Brassica carinata stigma proteome at late versus early flower-bud stage

Stigmas were dissected from Brassica carinata flower buds at two stages of development, named after the pollen developing in the same buds. The early stage is the bicellular pollen stage and the late stage is the tricellular pollen stage, shortly before the stigma must receive pollen. Proteins from each stage were compared with isobaric iTRAQ labelling. In Brassica, the stigma papillae carry the S-locus glycoprotein and the S-receptor kinase that mediate self-incompatibility, and they must be ready to hydrate and admit compatible pollen tubes.

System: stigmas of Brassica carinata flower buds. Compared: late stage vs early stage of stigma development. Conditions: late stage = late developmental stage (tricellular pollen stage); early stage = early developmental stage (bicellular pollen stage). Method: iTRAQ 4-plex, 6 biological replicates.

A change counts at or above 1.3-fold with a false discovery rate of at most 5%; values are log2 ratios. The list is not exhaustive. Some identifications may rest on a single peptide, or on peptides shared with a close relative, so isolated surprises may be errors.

Of 249 proteins tested, 152 were higher and 96 lower in “late stage” than in “early stage”.

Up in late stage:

| gene | name | log2 fold change | same direction in |
| --- | --- | --- | --- |
| Bra034168 | Fe2OG dioxygenase domain-containing protein | +2.2 | 6/6 |
| Bra015853 | NmrA-like domain-containing protein | +1.9 | 6/6 |
| Bra008806 | Xyloglucan endotransglucosylase/hydrolase | +1.8 | 6/6 |
| Bra000314 | chitinase | +1.8 | 6/6 |
| Q7XAF8 | Pectinesterase | +1.8 | 6/6 |
| Bra002283 | Phytocyanin domain-containing protein | +1.7 | 6/6 |
| PGIP1 | Polygalacturonase inhibitor protein | +1.7 | 6/6 |
| Bra002462 | Uncharacterized protein | +1.7 | 6/6 |
| Bra039165 | Uncharacterized protein | +1.7 | 6/6 |
| Bra023978 | Glutathione peroxidase | +1.6 | 6/6 |
| Bra013797 | Serine hydrolase domain-containing protein | +1.6 | 6/6 |
| Bra034663 | Phosphatidylinositol-specific phospholipase C X domain-containing protein | +1.6 | 6/6 |
| Bra004921 | Cytochrome P450 | +1.6 | 6/6 |
| Bra019017 | Uncharacterized protein | +1.6 | 6/6 |
| Bra015981 | MATH domain-containing protein | +1.6 | 6/6 |
| Bra022161 | Jacalin-type lectin domain-containing protein | +1.6 | 6/6 |
| 6PGL | Putative 6-phosphogluconolactonase | +1.5 | 6/6 |
| Bra001454 | chitinase | +1.5 | 6/6 |
| Bra007945 | Bet v I/Major latex protein domain-containing protein | +1.5 | 6/6 |
| Bra016073 | Water-soluble chlorophyll protein | +1.5 | 6/6 |
| Bra022440 | Fibronectin type III-like domain-containing protein | +1.5 | 6/6 |
| Bra030429 | 4-coumarate--CoA ligase | +1.5 | 6/6 |
| Bra006578 | Sucrose synthase | +1.5 | 6/6 |
| Bra006816 | Hexosyltransferase | +1.5 | 6/6 |
| Bra003824 | Glycosyltransferase | +1.5 | 6/6 |
| Bra009841 | Uncharacterized protein | +1.4 | 6/6 |
| Bra007864 | Expansin | +1.4 | 6/6 |
| G0KXN6 | Phenylalanine ammonia-lyase | +1.4 | 6/6 |
| Bra012797 | ABC transporter domain-containing protein | +1.4 | 6/6 |
| Bra009660 | LysM domain-containing protein | +1.4 | 6/6 |
| Q9FQ62 | Acid invertase | +1.4 | 6/6 |
| Bra002332 | Sucrose synthase | +1.4 | 6/6 |
| Bra023485 | Carbonic anhydrase | +1.3 | 6/6 |
| Bra019209 | Pectate lyase | +1.3 | 6/6 |
| Bra010626 | Enoyl reductase (ER) domain-containing protein | +1.3 | 6/6 |
| Bra037955 | Inactive GDSL esterase/lipase-like protein 25 | +1.3 | 6/6 |
| Q9SDV9 | Ascorbate oxidase | +1.3 | 6/6 |
| Bra012788 | Uncharacterized protein | +1.3 | 6/6 |
| SLR1 | S-locus-related I | +1.3 | 6/6 |
| Bra013036 | Mechanosensitive ion channel MscS domain-containing protein | +1.3 | 6/6 |
| Bra012155 | RING-type E3 ubiquitin transferase | +1.3 | 6/6 |
| Bra031771 | Pectinesterase | +1.2 | 6/6 |
| Bra035741 | Leucine-rich repeat-containing N-terminal plant-type domain-containing protein | +1.2 | 6/6 |
| Bra025362 | Uncharacterized protein | +1.2 | 6/6 |
| A5JVD4 | UDP-glucose 4-epimerase | +1.2 | 6/6 |
| Bra035063 | Pathogen-related protein | +1.2 | 6/6 |
| Bra034377 | Carboxypeptidase | +1.2 | 6/6 |
| Bra007912 | Carbonic anhydrase | +1.2 | 6/6 |
| Bra019584 | Pectinesterase | +1.2 | 6/6 |
| Bra021322 | Lipoxygenase | +1.2 | 6/6 |
| Bra014209 | Phosphatidylinositol-specific phospholipase C X domain-containing protein | +1.1 | 6/6 |
| Bra003007 | Uncharacterized protein | +1.1 | 6/6 |
| Bra039743 | 4-coumarate--CoA ligase | +1.1 | 6/6 |
| Bra036334 | Beta-galactosidase | +1.1 | 6/6 |
| SLSG | S-locus-specific glycoprotein | +1.1 | 6/6 |
| Bra003526 | Lipoxygenase | +1.1 | 6/6 |
| Q941M0 | 2-oxoglutarate-dependent dioxygenase | +1.1 | 6/6 |
| Bra028661 | Alpha-galactosidase | +1.1 | 6/6 |
| Bra016757 | UDP-glucose 4-epimerase | +1.0 | 6/6 |
| Q39361 | Protein E6 | +1.0 | 6/6 |
| Bra029363 | Carboxypeptidase | +1.0 | 6/6 |
| Bra027827 | Peptidase metallopeptidase domain-containing protein | +1.0 | 6/6 |
| O23833 | S glycoprotein | +1.0 | 6/6 |
| Bra003081 | Cyclic nucleotide-binding domain-containing protein | +1.0 | 6/6 |
| Bra023102 | Uncharacterized protein | +1.0 | 6/6 |
| Bra038766 | Subtilisin-like protease | +1.0 | 6/6 |
| Bra029013 | Pectinesterase inhibitor domain-containing protein | +1.0 | 6/6 |
| Bra023383 | Leucine-rich repeat-containing N-terminal plant-type domain-containing protein | +1.0 | 6/6 |
| Bra017639 | cinnamyl-alcohol dehydrogenase | +1.0 | 6/6 |
| Bra009298 | Peptidase A1 domain-containing protein | +0.9 | 6/6 |
| Bra009709 | Glycosyl transferase CAP10 domain-containing protein | +0.9 | 6/6 |
| Bra015638 | Uncharacterized protein | +0.9 | 6/6 |
| Bra037009 | NAD-dependent epimerase/dehydratase domain-containing protein | +0.9 | 6/6 |
| Bra023513 | Uncharacterized protein | +0.9 | 6/6 |
| Bra007070 | Uncharacterized protein | +0.9 | 6/6 |
| Bra037117 | RING-type E3 ubiquitin transferase | +0.9 | 6/6 |
| Bra005933 | Ribonuclease | +0.9 | 6/6 |
| BcPR-4 | PR4 protein | +0.9 | 6/6 |
| Bra001090 | 5-methyltetrahydropteroyltriglutamate--homocysteine S-methyltransferase | +0.9 | 6/6 |
| Bra020673 | acetyl-CoA C-acyltransferase | +0.9 | 6/6 |
| Bra036791 | non-specific serine/threonine protein kinase | +0.9 | 6/6 |
| Bra008632 | Uncharacterized protein | +0.9 | 6/6 |
| Bra002116 | 5-methyltetrahydropteroyltriglutamate--homocysteine S-methyltransferase | +0.9 | 6/6 |
| Bra007604 | Cysteine synthase | +0.9 | 6/6 |
| Bra037555 | Major facilitator superfamily (MFS) profile domain-containing protein | +0.9 | 6/6 |
| Bra025403 | Uncharacterized protein | +0.8 | 6/6 |
| Bra004461 | SMP-30/Gluconolactonase/LRE-like region domain-containing protein | +0.8 | 6/6 |
| Bra021292 | thioglucosidase | +0.8 | 6/6 |
| Bra030584 | Probable voltage-gated potassium channel subunit beta | +0.8 | 6/6 |
| Bra007738 | non-specific serine/threonine protein kinase | +0.8 | 6/6 |
| Bra016463 | Uncharacterized protein | +0.8 | 6/6 |
| Bra018232 | Glutathione peroxidase | +0.8 | 6/6 |
| Bra013394 | Pectin acetylesterase | +0.8 | 6/6 |
| B5KJ67 | Sulfotransferase | +0.8 | 6/6 |
| Bra040440 | non-specific serine/threonine protein kinase | +0.8 | 6/6 |
| Bra035549 | GDSL esterase/lipase At5g55050-like | +0.8 | 6/6 |
| Bra004646 | HP domain-containing protein | +0.8 | 6/6 |
| Bra012218 | Uncharacterized protein | +0.8 | 6/6 |
| Bra027506 | Uncharacterized protein | +0.8 | 6/6 |
| Bra034140 | Pectinesterase | +0.8 | 6/6 |
| Bra030385 | TSK-associating protein 1-like | +0.8 | 6/6 |
| Bra017659 | glucan endo-1,3-beta-D-glucosidase | +0.8 | 6/6 |
| Bra023450 | 3-isopropylmalate dehydrogenase | +0.8 | 6/6 |
| C5H3E6 | Glutamine synthetase | +0.8 | 6/6 |
| Bra004747 | Uncharacterized protein | +0.7 | 6/6 |
| Bra013161 | NADH:flavin oxidoreductase/NADH oxidase N-terminal domain-containing protein | +0.7 | 6/6 |
| Bra019045 | Proton pump-interactor 1 | +0.7 | 6/6 |
| Bra011172 | Uncharacterized protein | +0.7 | 6/6 |
| Bra004744 | Uncharacterized protein | +0.7 | 6/6 |
| Bra018688 | Uncharacterized protein | +0.7 | 6/6 |
| Bra028224 | Phenolic glucoside malonyltransferase 1-like | +0.7 | 6/6 |
| Bra038799 | FAD-binding PCMH-type domain-containing protein | +0.7 | 6/6 |
| Bra004054 | Uncharacterized protein | +0.7 | 6/6 |
| seh1 | Soluble epoxide hydrolase | +0.7 | 6/6 |
| Bra019299 | Uncharacterized protein | +0.7 | 6/6 |
| Bra006696 | Exocyst subunit Exo70 family protein | +0.7 | 6/6 |
| Bra014319 | protein disulfide-isomerase | +0.7 | 6/6 |
| Bra004810 | Methylenetetrahydrofolate reductase | +0.7 | 6/6 |
| Bra036155 | Pectate lyase | +0.7 | 6/6 |
| Bra004817 | Vacuolar protein sorting-associated protein 62 | +0.7 | 6/6 |
| Bra020963 | Pectin acetylesterase | +0.7 | 6/6 |
| Bra036573 | MATH domain-containing protein | +0.7 | 6/6 |
| Bra015697 | Carboxyvinyl-carboxyphosphonate phosphorylmutase, chloroplastic | +0.7 | 6/6 |
| Bra005641 | Glycosyltransferase | +0.7 | 6/6 |
| CLO3 | Caleosin CLO3-1 | +0.7 | 6/6 |
| Bra018112 | Aldose 1-epimerase | +0.7 | 6/6 |
| Bra027927 | DYW domain-containing protein | +0.7 | 6/6 |
| SLG2-b | SLG2-b | +0.6 | 6/6 |
| Bra014436 | Cysteine synthase | +0.6 | 6/6 |
| Bra018469 | Amine oxidase | +0.6 | 6/6 |
| Bra035612 | 4-hydroxy-4-methyl-2-oxoglutarate aldolase | +0.6 | 6/6 |
| Bra015223 | Thioredoxin domain-containing protein | +0.6 | 6/6 |
| Bra015781 | Uncharacterized protein | +0.6 | 6/6 |
| Bra034553 | Pectinesterase | +0.6 | 6/6 |
| Bra036761 | Alkaline/neutral invertase | +0.6 | 6/6 |
| Bra029523 | Adenosine deaminase domain-containing protein | +0.6 | 6/6 |
| Bra039236 | Uncharacterized protein | +0.6 | 6/6 |
| Bra022631 | PABS domain-containing protein | +0.6 | 6/6 |
| Bra030964 | 3-oxoacyl-[acyl-carrier-protein] reductase | +0.6 | 6/6 |
| Bra024788 | Uncharacterized protein | +0.6 | 6/6 |
| Bra023151 | Uncharacterized protein | +0.6 | 6/6 |
| Bra013678 | Cysteine-rich receptor-like protein kinase 10 | +0.6 | 6/6 |
| TJLP1 | ThiJ-like protein | +0.6 | 6/6 |
| Bra014449 | Thioesterase domain-containing protein | +0.6 | 6/6 |
| B9VUW3 | Zeta-carotene desaturase | +0.6 | 6/6 |
| Bra008529 | Methyltransferase | +0.6 | 6/6 |
| Bra028321 | Dienelactone hydrolase domain-containing protein | +0.6 | 6/6 |
| Bra015789 | Methyltransferase | +0.5 | 6/6 |
| Bra010821 | Uncharacterized protein | +0.5 | 6/6 |
| Bra026341 | Phytocyanin domain-containing protein | +0.5 | 6/6 |
| Bra006107 | Malic enzyme | +0.5 | 6/6 |
| Bra025300 | Uncharacterized protein | +0.5 | 5/6 |

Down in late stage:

| gene name | description | log2 fold change | same direction in |
| --- | --- | --- | --- |
| Bra029272 | PLAT domain-containing protein | -2.1 | 6/6 |
| Bra017925 | Uncharacterized protein | -1.8 | 6/6 |
| Bra009691 | Uncharacterized protein | -1.7 | 6/6 |
| Bra008061 | Glucose-methanol-choline oxidoreductase N-terminal domain-containing protein | -1.6 | 6/6 |
| Bra013576 | Uncharacterized protein | -1.6 | 6/6 |
| Bra028786 | 3-ketoacyl-CoA synthase | -1.5 | 6/6 |
| CHSB2 | Chalcone synthase B2 | -1.5 | 6/6 |
| Bra016325 | Uncharacterized protein | -1.5 | 6/6 |
| Bra013926 | Uncharacterized protein | -1.5 | 6/6 |
| Bra014154 | Bifunctional inhibitor/plant lipid transfer protein/seed storage helical domain-containing protein | -1.4 | 6/6 |
| Bra003862 | Glucose-methanol-choline oxidoreductase N-terminal domain-containing protein | -1.3 | 6/6 |
| Bra029388 | BAHD acyltransferase DCR | -1.3 | 6/6 |
| D2XQ37 | Chalcone-flavonone isomerase family protein | -1.2 | 6/6 |
| Bra023075 | Protein kinase domain-containing protein | -1.2 | 6/6 |
| Bra003009 | Uncharacterized protein | -1.1 | 6/6 |
| DRM1 | Dormancy-associated protein 1 | -1.1 | 6/6 |
| Bra009358 | Fe2OG dioxygenase domain-containing protein | -1.1 | 6/6 |
| Bra024749 | 3-ketoacyl-CoA synthase | -1.0 | 6/6 |
| Bra012728 | Uncharacterized protein | -1.0 | 6/6 |
| Bra009101 | Chalcone-flavonone isomerase family protein | -1.0 | 6/6 |
| Bra040562 | Pectinesterase | -1.0 | 6/6 |
| Bra008792 | Chalcone synthase | -1.0 | 6/6 |
| Bra010428 | Uncharacterized protein | -1.0 | 6/6 |
| Bra030856 | 3-methyl-2-oxobutanoate dehydrogenase (2-methylpropanoyl-transferring) | -1.0 | 6/6 |
| Bra031210 | Uncharacterized protein | -1.0 | 6/6 |
| SRS7 | Short internode related sequence 7 | -0.9 | 6/6 |
| Bra033613 | cinnamyl-alcohol dehydrogenase | -0.9 | 6/6 |
| Bra005846 | NAB domain-containing protein | -0.9 | 6/6 |
| Bra006181 | Glucose-6-phosphate 1-dehydrogenase | -0.9 | 6/6 |
| Bra033570 | Uncharacterized protein | -0.9 | 6/6 |
| Bra035079 | Terpene cyclase/mutase family member | -0.8 | 6/6 |
| Bra017912 | 3-methyl-2-oxobutanoate dehydrogenase (2-methylpropanoyl-transferring) | -0.8 | 6/6 |
| Bra022425 | Uncharacterized protein | -0.8 | 6/6 |
| Bra013737 | UBR-type domain-containing protein | -0.8 | 6/6 |
| Bra037056 | Uncharacterized protein | -0.8 | 6/6 |
| Bra026094 | NB-ARC domain-containing protein | -0.8 | 6/6 |
| Bra015683 | Uncharacterized protein | -0.8 | 6/6 |
| Bra023096 | Uncharacterized protein | -0.8 | 6/6 |
| Bra026551 | Nodulin-related protein 1 | -0.8 | 6/6 |
| Bra025014 | Uncharacterized protein | -0.8 | 6/6 |
| Bra032448 | DRBM domain-containing protein | -0.8 | 6/6 |
| Bra037289 | Histone-binding protein RBBP4-like N-terminal domain-containing protein | -0.8 | 6/6 |
| Bra018477 | STI1 domain-containing protein | -0.7 | 6/6 |
| Bra007821 | Phytocyanin domain-containing protein | -0.7 | 6/6 |
| Bra010727 | Uncharacterized protein | -0.7 | 6/6 |
| Bra032088 | Replication protein A C-terminal domain-containing protein | -0.7 | 6/6 |
| Bra024870 | H15 domain-containing protein | -0.7 | 6/6 |
| Bra009978 | Nucleolar protein 58 | -0.7 | 6/6 |
| Bra033756 | DNA replication licensing factor MCM6 | -0.7 | 6/6 |
| Bra009716 | BAHD acyltransferase DCR | -0.7 | 6/6 |
| Bra022553 | Uncharacterized protein | -0.7 | 6/6 |
| Bra028669 | Uncharacterized protein | -0.7 | 6/6 |
| Bra000897 | DNA replication licensing factor MCM7 | -0.7 | 6/6 |
| Bra018043 | Factor of DNA methylation 1-5/IDN2 domain-containing protein | -0.7 | 6/6 |
| Bra013270 | AT-hook motif nuclear-localized protein | -0.7 | 6/6 |
| Bra034530 | La protein 1 | -0.7 | 6/6 |
| Bra026737 | cinnamoyl-CoA reductase | -0.7 | 6/6 |
| Bra023559 | Uncharacterized protein | -0.7 | 6/6 |
| Bra025026 | DNA replication licensing factor MCM3 | -0.7 | 6/6 |
| Bra024293 | CHCH domain-containing protein | -0.7 | 6/6 |
| Bra009695 | XS domain-containing protein | -0.7 | 6/6 |
| Bra010796 | Uncharacterized protein | -0.7 | 6/6 |
| Bra003270 | Uncharacterized protein | -0.7 | 6/6 |
| Bra018764 | RRM domain-containing protein | -0.7 | 6/6 |
| Bra016541 | Uncharacterized protein | -0.7 | 6/6 |
| Bra003559 | Pentacotripeptide-repeat region of PRORP domain-containing protein | -0.7 | 6/6 |
| Bra033286 | Pyruvate dehydrogenase E1 component subunit alpha | -0.7 | 6/6 |
| Bra032619 | Pyruvate dehydrogenase E1 component subunit alpha | -0.7 | 6/6 |
| Bra008631 | Acyl-[acyl-carrier-protein] desaturase | -0.7 | 6/6 |
| Bra015524 | H15 domain-containing protein | -0.7 | 6/6 |
| Bra028961 | NAD-dependent protein deacetylase SRT1 | -0.7 | 6/6 |
| Bra009908 | Flap endonuclease 1 | -0.7 | 6/6 |
| Bra013068 | DNA replication licensing factor MCM4 | -0.7 | 6/6 |
| Bra033987 | DNA polymerase alpha subunit B | -0.6 | 6/6 |
| Bra013905 | rRNA 2'-O-methyltransferase fibrillarin | -0.6 | 6/6 |
| Q8GV01 | Lipoxygenase | -0.6 | 6/6 |
| Bra013169 | DNA replication licensing factor MCM5 | -0.6 | 6/6 |
| Bra004513 | very-long-chain 3-oxoacyl-CoA synthase | -0.6 | 6/6 |
| Bra030284 | RRM domain-containing protein | -0.6 | 6/6 |
| Bra020209 | Nucleoplasmin-like domain-containing protein | -0.6 | 6/6 |
| Bra014162 | RRM domain-containing protein | -0.6 | 6/6 |
| Bra001474 | Nucleolar protein 56 | -0.6 | 6/6 |
| Q43407 | Aspartic protease | -0.6 | 6/6 |
| Bra006639 | Histone H2B | -0.6 | 6/6 |
| CSD | Superoxide dismutase | -0.6 | 6/6 |
| Bra020508 | BURP domain-containing protein | -0.6 | 5/6 |
| Bra031985 | DM2 domain-containing protein | -0.6 | 6/6 |
| Bra020032 | Serine aminopeptidase S33 domain-containing protein | -0.6 | 6/6 |
| Bra002922 | Uncharacterized protein | -0.6 | 6/6 |
| Bra016805 | Aspartic proteinase | -0.6 | 6/6 |
| Bra011827 | DUF4057 domain-containing protein | -0.6 | 6/6 |
| Bra022298 | Small ribosomal subunit protein mS35 mitochondrial conserved domain-containing protein | -0.6 | 6/6 |
| Bra010106 | Glucose/Sorbosone dehydrogenase domain-containing protein | -0.6 | 6/6 |
| Bra036111 | Nucleolar protein 58 | -0.6 | 6/6 |
| Bra032269 | RRM domain-containing protein | -0.5 | 6/6 |
| Bra035564 | 65-kDa microtubule-associated protein 1 | -0.5 | 6/6 |

Proteins that rise toward maturity include cell-wall remodelling enzymes (xyloglucan endotransglucosylase/hydrolase, one pectinesterase, expansin), defence-type proteins (chitinases, polygalacturonase inhibitor, a pathogen-related protein) and an S glycoprotein; a second pectinesterase falls. Proteins that fall include flavonoid enzymes (chalcone synthase, chalcone-flavanone isomerase), cuticle and wax enzymes (3-ketoacyl-CoA synthases, the BAHD acyltransferase DCR), and histone H2B and MCM4, consistent with cell division winding down as the stigma matures. The list covers only proteins the study had already selected as differing between the two stages. The six replicates per stage are two technical repeats of each of three biological samples.